Mus musculus Nupr1 (Nuclear protein 1) [Q9WTK0]

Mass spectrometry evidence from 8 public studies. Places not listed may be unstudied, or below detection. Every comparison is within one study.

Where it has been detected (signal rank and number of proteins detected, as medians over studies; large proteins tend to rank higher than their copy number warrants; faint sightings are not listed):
pancreas	no. 800 of 7000 (3 studies, 320 to 1200)

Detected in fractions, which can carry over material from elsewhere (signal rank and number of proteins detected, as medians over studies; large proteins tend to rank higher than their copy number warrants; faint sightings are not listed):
pancreas, peptide fraction (molecular weight cut-off filtrate)	no. 29 of 510 (1 study)

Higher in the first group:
Ctu1 knockout vs control, both with 50 nM rapamycin [mouse EPP2 pancreatic cancer cells with doxycycline-induced Cas9]: 1.8-fold (n=5)
Elp3 knockout vs control, both with 50 nM rapamycin [mouse EPP2 pancreatic cancer cells with doxycycline-induced Cas9]: 2.3-fold (n=5)
osmotic stress (sucrose 450 mosm/L, 24 h) vs control medium, both mock transfected [mouse embryonic fibroblast (MEF) cells]: 4.9-fold (n=5)
osmotic stress (sucrose 450 mosm/L, 24 h) vs control medium, both Bpgm knockdown [mouse embryonic fibroblast (MEF) cells]: 5.2-fold (n=5)
cerulein-induced acute pancreatitis vs sham [pancreas of mice]: 2.8-fold (n=6)

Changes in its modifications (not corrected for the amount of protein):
S58 phosphorylation (Q9WTK0): BCNU and auranofin (2 h) vs untreated, both stimulated with insulin [3T3-L1 adipocytes differentiated in culture from fibroblasts]: 2.7-fold lower (n=4)
S58 phosphorylation (Q9WTK0): chronic insulin vs untreated, both insulin-stimulated [mouse 3T3-L1 adipocytes differentiated in culture]: 2.4-fold higher (n=4)